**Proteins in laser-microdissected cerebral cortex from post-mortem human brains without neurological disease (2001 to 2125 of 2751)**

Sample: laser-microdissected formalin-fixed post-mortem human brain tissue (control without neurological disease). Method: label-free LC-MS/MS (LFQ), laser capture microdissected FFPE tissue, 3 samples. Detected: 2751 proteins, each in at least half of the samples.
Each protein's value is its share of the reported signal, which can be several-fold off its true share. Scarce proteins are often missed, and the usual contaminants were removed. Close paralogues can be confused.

{"Rank": 2001, "Symbol": "GATM", "Protein id": "P50440", "Amount (ppm)": 37, "Seen in": "3/3"}
{"Rank": 2002, "Symbol": "QARS1", "Protein id": "P47897", "Amount (ppm)": 37, "Seen in": "3/3"}
{"Rank": 2003, "Symbol": "AP3S1", "Protein id": "Q92572", "Amount (ppm)": 37, "Seen in": "3/3"}
{"Rank": 2004, "Symbol": "TSTD1", "Protein id": "Q8NFU3", "Amount (ppm)": 37, "Seen in": "3/3"}
{"Rank": 2005, "Symbol": "NIF3L1", "Protein id": "Q9GZT8", "Amount (ppm)": 37, "Seen in": "3/3"}
{"Rank": 2006, "Symbol": "EXOC8", "Protein id": "Q8IYI6", "Amount (ppm)": 37, "Seen in": "3/3"}
{"Rank": 2007, "Symbol": "PITPNB", "Protein id": "P48739", "Amount (ppm)": 37, "Seen in": "3/3"}
{"Rank": 2008, "Symbol": "IMPDH2", "Protein id": "P12268", "Amount (ppm)": 37, "Seen in": "3/3"}
{"Rank": 2009, "Symbol": "TBCC", "Protein id": "Q15814", "Amount (ppm)": 37, "Seen in": "3/3"}
{"Rank": 2010, "Symbol": "CELF2/CELF1", "Protein id": "O95319", "Amount (ppm)": 37, "Seen in": "3/3"}
{"Rank": 2011, "Symbol": "RO60", "Protein id": "P10155", "Amount (ppm)": 36, "Seen in": "3/3"}
{"Rank": 2012, "Symbol": "ATAD1", "Protein id": "Q8NBU5", "Amount (ppm)": 36, "Seen in": "3/3"}
{"Rank": 2013, "Symbol": "GRM5", "Protein id": "P41594", "Amount (ppm)": 36, "Seen in": "3/3"}
{"Rank": 2014, "Symbol": "XPO7", "Protein id": "Q9UIA9", "Amount (ppm)": 36, "Seen in": "3/3"}
{"Rank": 2015, "Symbol": "UBL4A", "Protein id": "P11441", "Amount (ppm)": 36, "Seen in": "3/3"}
{"Rank": 2016, "Symbol": "TUSC2", "Protein id": "O75896", "Amount (ppm)": 36, "Seen in": "3/3"}
{"Rank": 2017, "Symbol": "FAM98A", "Protein id": "Q8NCA5", "Amount (ppm)": 36, "Seen in": "3/3"}
{"Rank": 2018, "Symbol": "CARHSP1", "Protein id": "Q9Y2V2", "Amount (ppm)": 36, "Seen in": "3/3"}
{"Rank": 2019, "Symbol": "CCAR2", "Protein id": "Q8N163", "Amount (ppm)": 36, "Seen in": "3/3"}
{"Rank": 2020, "Symbol": "ITFG1", "Protein id": "Q8TB96", "Amount (ppm)": 36, "Seen in": "3/3"}
{"Rank": 2021, "Symbol": "NDEL1/NDE1", "Protein id": "Q9GZM8", "Amount (ppm)": 36, "Seen in": "3/3"}
{"Rank": 2022, "Symbol": "IGLON5", "Protein id": "A6NGN9", "Amount (ppm)": 36, "Seen in": "3/3"}
{"Rank": 2023, "Symbol": "RAB3B", "Protein id": "P20337", "Amount (ppm)": 36, "Seen in": "3/3"}
{"Rank": 2024, "Symbol": "DUT", "Protein id": "P33316", "Amount (ppm)": 36, "Seen in": "3/3"}
{"Rank": 2025, "Symbol": "EIF3L", "Protein id": "Q9Y262", "Amount (ppm)": 36, "Seen in": "3/3"}
{"Rank": 2026, "Symbol": "TOMM22", "Protein id": "Q9NS69", "Amount (ppm)": 36, "Seen in": "3/3"}
{"Rank": 2027, "Symbol": "BCKDHA", "Protein id": "P12694", "Amount (ppm)": 36, "Seen in": "3/3"}
{"Rank": 2028, "Symbol": "TOP2B", "Protein id": "Q02880", "Amount (ppm)": 36, "Seen in": "3/3"}
{"Rank": 2029, "Symbol": "UBA3", "Protein id": "Q8TBC4", "Amount (ppm)": 36, "Seen in": "3/3"}
{"Rank": 2030, "Symbol": "HNRNPH2", "Protein id": "P55795", "Amount (ppm)": 36, "Seen in": "3/3"}
{"Rank": 2031, "Symbol": "RPS21", "Protein id": "P63220", "Amount (ppm)": 36, "Seen in": "3/3"}
{"Rank": 2032, "Symbol": "NLGN2", "Protein id": "Q8NFZ4", "Amount (ppm)": 36, "Seen in": "3/3"}
{"Rank": 2033, "Symbol": "GAD1", "Protein id": "Q99259", "Amount (ppm)": 36, "Seen in": "3/3"}
{"Rank": 2034, "Symbol": "DIP2C", "Protein id": "Q9Y2E4", "Amount (ppm)": 36, "Seen in": "3/3"}
{"Rank": 2035, "Symbol": "LYPLA1", "Protein id": "O75608", "Amount (ppm)": 35, "Seen in": "3/3"}
{"Rank": 2036, "Symbol": "DNAJB6", "Protein id": "O75190", "Amount (ppm)": 35, "Seen in": "3/3"}
{"Rank": 2037, "Symbol": "PICALM", "Protein id": "Q13492", "Amount (ppm)": 35, "Seen in": "3/3"}
{"Rank": 2038, "Symbol": "ATOX1", "Protein id": "O00244", "Amount (ppm)": 35, "Seen in": "3/3"}
{"Rank": 2039, "Symbol": "MRPS9", "Protein id": "P82933", "Amount (ppm)": 35, "Seen in": "2/3"}
{"Rank": 2040, "Symbol": "DYNC1I2", "Protein id": "Q13409", "Amount (ppm)": 35, "Seen in": "3/3"}
{"Rank": 2041, "Symbol": "SNX5", "Protein id": "Q9Y5X3", "Amount (ppm)": 35, "Seen in": "3/3"}
{"Rank": 2042, "Symbol": "L2HGDH", "Protein id": "Q9H9P8", "Amount (ppm)": 35, "Seen in": "3/3"}
{"Rank": 2043, "Symbol": "PTBP1/PTBP3", "Protein id": "P26599", "Amount (ppm)": 35, "Seen in": "3/3"}
{"Rank": 2044, "Symbol": "DDRGK1", "Protein id": "Q96HY6", "Amount (ppm)": 35, "Seen in": "3/3"}
{"Rank": 2045, "Symbol": "APPL2", "Protein id": "Q8NEU8", "Amount (ppm)": 35, "Seen in": "3/3"}
{"Rank": 2046, "Symbol": "IGHG2", "Protein id": "P01859", "Amount (ppm)": 35, "Seen in": "3/3"}
{"Rank": 2047, "Symbol": "MIEN1", "Protein id": "Q9BRT3", "Amount (ppm)": 35, "Seen in": "3/3"}
{"Rank": 2048, "Symbol": "KIAA1549", "Protein id": "Q9HCM3", "Amount (ppm)": 35, "Seen in": "3/3"}
{"Rank": 2049, "Symbol": "KYAT1", "Protein id": "Q16773", "Amount (ppm)": 35, "Seen in": "3/3"}
{"Rank": 2050, "Symbol": "ANXA1", "Protein id": "P04083", "Amount (ppm)": 35, "Seen in": "3/3"}
{"Rank": 2051, "Symbol": "MYEF2", "Protein id": "Q9P2K5", "Amount (ppm)": 35, "Seen in": "3/3"}
{"Rank": 2052, "Symbol": "NCSTN", "Protein id": "Q92542", "Amount (ppm)": 35, "Seen in": "3/3"}
{"Rank": 2053, "Symbol": "ASAP1", "Protein id": "Q9ULH1", "Amount (ppm)": 35, "Seen in": "3/3"}
{"Rank": 2054, "Symbol": "GRM3", "Protein id": "Q14832", "Amount (ppm)": 35, "Seen in": "3/3"}
{"Rank": 2055, "Symbol": "RSPH4A", "Protein id": "Q5TD94", "Amount (ppm)": 35, "Seen in": "3/3"}
{"Rank": 2056, "Symbol": "EPM2AIP1", "Protein id": "Q7L775", "Amount (ppm)": 35, "Seen in": "3/3"}
{"Rank": 2057, "Symbol": "RAB31/RAB22A", "Protein id": "Q13636", "Amount (ppm)": 35, "Seen in": "3/3"}
{"Rank": 2058, "Symbol": "NUDCD2", "Protein id": "Q8WVJ2", "Amount (ppm)": 35, "Seen in": "3/3"}
{"Rank": 2059, "Symbol": "ITPA", "Protein id": "Q9BY32", "Amount (ppm)": 35, "Seen in": "3/3"}
{"Rank": 2060, "Symbol": "NUDT14", "Protein id": "O95848", "Amount (ppm)": 35, "Seen in": "3/3"}
{"Rank": 2061, "Symbol": "GABRG2", "Protein id": "P18507", "Amount (ppm)": 35, "Seen in": "3/3"}
{"Rank": 2062, "Symbol": "PRXL2B", "Protein id": "Q8TBF2", "Amount (ppm)": 35, "Seen in": "3/3"}
{"Rank": 2063, "Symbol": "MT-ND1", "Protein id": "P03886", "Amount (ppm)": 34, "Seen in": "3/3"}
{"Rank": 2064, "Symbol": "ACSS1", "Protein id": "Q9NUB1", "Amount (ppm)": 34, "Seen in": "3/3"}
{"Rank": 2065, "Symbol": "BCL2L13", "Protein id": "Q9BXK5", "Amount (ppm)": 34, "Seen in": "3/3"}
{"Rank": 2066, "Symbol": "HPX", "Protein id": "P02790", "Amount (ppm)": 34, "Seen in": "3/3"}
{"Rank": 2067, "Symbol": "CP", "Protein id": "P00450", "Amount (ppm)": 34, "Seen in": "3/3"}
{"Rank": 2068, "Symbol": "EIF4E", "Protein id": "P06730", "Amount (ppm)": 34, "Seen in": "3/3"}
{"Rank": 2069, "Symbol": "LARS2", "Protein id": "Q15031", "Amount (ppm)": 34, "Seen in": "3/3"}
{"Rank": 2070, "Symbol": "ABHD12", "Protein id": "Q8N2K0", "Amount (ppm)": 34, "Seen in": "3/3"}
{"Rank": 2071, "Symbol": "TBC1D15", "Protein id": "Q8TC07", "Amount (ppm)": 34, "Seen in": "3/3"}
{"Rank": 2072, "Symbol": "PCYOX1L", "Protein id": "Q8NBM8", "Amount (ppm)": 34, "Seen in": "3/3"}
{"Rank": 2073, "Symbol": "CNKSR2", "Protein id": "Q8WXI2", "Amount (ppm)": 34, "Seen in": "3/3"}
{"Rank": 2074, "Symbol": "LZTFL1", "Protein id": "Q9NQ48", "Amount (ppm)": 34, "Seen in": "3/3"}
{"Rank": 2075, "Symbol": "ADCY2", "Protein id": "Q08462", "Amount (ppm)": 34, "Seen in": "3/3"}
{"Rank": 2076, "Symbol": "SRGAP2", "Protein id": "O75044", "Amount (ppm)": 34, "Seen in": "3/3"}
{"Rank": 2077, "Symbol": "C11orf54", "Protein id": "Q9H0W9", "Amount (ppm)": 34, "Seen in": "3/3"}
{"Rank": 2078, "Symbol": "CPPED1", "Protein id": "Q9BRF8", "Amount (ppm)": 34, "Seen in": "3/3"}
{"Rank": 2079, "Symbol": "SORT1", "Protein id": "Q99523", "Amount (ppm)": 34, "Seen in": "3/3"}
{"Rank": 2080, "Symbol": "RPS24", "Protein id": "P62847", "Amount (ppm)": 34, "Seen in": "3/3"}
{"Rank": 2081, "Symbol": "RIMS1", "Protein id": "Q86UR5", "Amount (ppm)": 34, "Seen in": "3/3"}
{"Rank": 2082, "Symbol": "TUBG2/TUBG1", "Protein id": "Q9NRH3", "Amount (ppm)": 34, "Seen in": "3/3"}
{"Rank": 2083, "Symbol": "WNK2", "Protein id": "Q9Y3S1", "Amount (ppm)": 34, "Seen in": "3/3"}
{"Rank": 2084, "Symbol": "PTP4A2/PTP4A1", "Protein id": "Q12974", "Amount (ppm)": 34, "Seen in": "3/3"}
{"Rank": 2085, "Symbol": "UCHL5", "Protein id": "Q9Y5K5", "Amount (ppm)": 34, "Seen in": "3/3"}
{"Rank": 2086, "Symbol": "TIMM44", "Protein id": "O43615", "Amount (ppm)": 34, "Seen in": "3/3"}
{"Rank": 2087, "Symbol": "AKT3", "Protein id": "Q9Y243", "Amount (ppm)": 34, "Seen in": "3/3"}
{"Rank": 2088, "Symbol": "RABEP1", "Protein id": "Q15276", "Amount (ppm)": 33, "Seen in": "3/3"}
{"Rank": 2089, "Symbol": "CPT1A", "Protein id": "P50416", "Amount (ppm)": 33, "Seen in": "3/3"}
{"Rank": 2090, "Symbol": "UPF1", "Protein id": "Q92900", "Amount (ppm)": 33, "Seen in": "3/3"}
{"Rank": 2091, "Symbol": "CRTC1", "Protein id": "Q6UUV9", "Amount (ppm)": 33, "Seen in": "3/3"}
{"Rank": 2092, "Symbol": "THNSL1", "Protein id": "Q8IYQ7", "Amount (ppm)": 33, "Seen in": "3/3"}
{"Rank": 2093, "Symbol": "PARP1", "Protein id": "P09874", "Amount (ppm)": 33, "Seen in": "3/3"}
{"Rank": 2094, "Symbol": "AARSD1", "Protein id": "Q9BTE6", "Amount (ppm)": 33, "Seen in": "3/3"}
{"Rank": 2095, "Symbol": "EWSR1", "Protein id": "Q01844", "Amount (ppm)": 33, "Seen in": "3/3"}
{"Rank": 2096, "Symbol": "MCAM", "Protein id": "P43121", "Amount (ppm)": 33, "Seen in": "3/3"}
{"Rank": 2097, "Symbol": "CPNE7", "Protein id": "Q9UBL6", "Amount (ppm)": 33, "Seen in": "3/3"}
{"Rank": 2098, "Symbol": "VPS16", "Protein id": "Q9H269", "Amount (ppm)": 33, "Seen in": "3/3"}
{"Rank": 2099, "Symbol": "EEF1E1", "Protein id": "O43324", "Amount (ppm)": 33, "Seen in": "3/3"}
{"Rank": 2100, "Symbol": "SNX17", "Protein id": "Q15036", "Amount (ppm)": 33, "Seen in": "3/3"}
{"Rank": 2101, "Symbol": "TECR", "Protein id": "Q9NZ01", "Amount (ppm)": 33, "Seen in": "3/3"}
{"Rank": 2102, "Symbol": "RAB4A", "Protein id": "P20338", "Amount (ppm)": 33, "Seen in": "3/3"}
{"Rank": 2103, "Symbol": "PPP1R14A", "Protein id": "Q96A00", "Amount (ppm)": 33, "Seen in": "3/3"}
{"Rank": 2104, "Symbol": "ISYNA1", "Protein id": "Q9NPH2", "Amount (ppm)": 33, "Seen in": "3/3"}
{"Rank": 2105, "Symbol": "GATD1", "Protein id": "Q8NB37", "Amount (ppm)": 33, "Seen in": "3/3"}
{"Rank": 2106, "Symbol": "PPP1R21", "Protein id": "Q6ZMI0", "Amount (ppm)": 33, "Seen in": "3/3"}
{"Rank": 2107, "Symbol": "SNX30", "Protein id": "Q5VWJ9", "Amount (ppm)": 33, "Seen in": "3/3"}
{"Rank": 2108, "Symbol": "TWF1", "Protein id": "Q12792", "Amount (ppm)": 33, "Seen in": "3/3"}
{"Rank": 2109, "Symbol": "PKP4", "Protein id": "Q99569", "Amount (ppm)": 33, "Seen in": "3/3"}
{"Rank": 2110, "Symbol": "SYT5", "Protein id": "O00445", "Amount (ppm)": 33, "Seen in": "3/3"}
{"Rank": 2111, "Symbol": "ARCN1", "Protein id": "P48444", "Amount (ppm)": 33, "Seen in": "3/3"}
{"Rank": 2112, "Symbol": "COA6", "Protein id": "Q5JTJ3", "Amount (ppm)": 33, "Seen in": "3/3"}
{"Rank": 2113, "Symbol": "METTL26", "Protein id": "Q96S19", "Amount (ppm)": 33, "Seen in": "3/3"}
{"Rank": 2114, "Symbol": "APEX1", "Protein id": "P27695", "Amount (ppm)": 33, "Seen in": "3/3"}
{"Rank": 2115, "Symbol": "NISCH", "Protein id": "Q9Y2I1", "Amount (ppm)": 33, "Seen in": "3/3"}
{"Rank": 2116, "Symbol": "DNAJB1", "Protein id": "P25685", "Amount (ppm)": 33, "Seen in": "3/3"}
{"Rank": 2117, "Symbol": "PITPNM3", "Protein id": "Q9BZ71", "Amount (ppm)": 32, "Seen in": "3/3"}
{"Rank": 2118, "Symbol": "TSC22D4", "Protein id": "Q9Y3Q8", "Amount (ppm)": 32, "Seen in": "3/3"}
{"Rank": 2119, "Symbol": "FBL/FBLL1", "Protein id": "P22087", "Amount (ppm)": 32, "Seen in": "3/3"}
{"Rank": 2120, "Symbol": "TTC9", "Protein id": "Q92623", "Amount (ppm)": 32, "Seen in": "3/3"}
{"Rank": 2121, "Symbol": "NDUFAF4", "Protein id": "Q9P032", "Amount (ppm)": 32, "Seen in": "3/3"}
{"Rank": 2122, "Symbol": "LAMTOR1", "Protein id": "Q6IAA8", "Amount (ppm)": 32, "Seen in": "3/3"}
{"Rank": 2123, "Symbol": "YJEFN3", "Protein id": "A6XGL0", "Amount (ppm)": 32, "Seen in": "3/3"}
{"Rank": 2124, "Symbol": "ETFDH", "Protein id": "Q16134", "Amount (ppm)": 32, "Seen in": "2/3"}
{"Rank": 2125, "Symbol": "APLP1", "Protein id": "P51693", "Amount (ppm)": 32, "Seen in": "3/3"}